# NCU03778 (Small nuclear ribonucleoprotein Sm D2), Neurospora crassa

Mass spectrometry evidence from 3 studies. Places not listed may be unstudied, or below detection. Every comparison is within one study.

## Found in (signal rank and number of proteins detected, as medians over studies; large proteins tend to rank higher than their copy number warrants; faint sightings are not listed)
conidia  rank 1300 of 3600 (1 study)
cultured cells  rank 1300 of 3200 (2 studies, 1300 to 1400)
mycelium  rank 1500 of 3600 (1 study)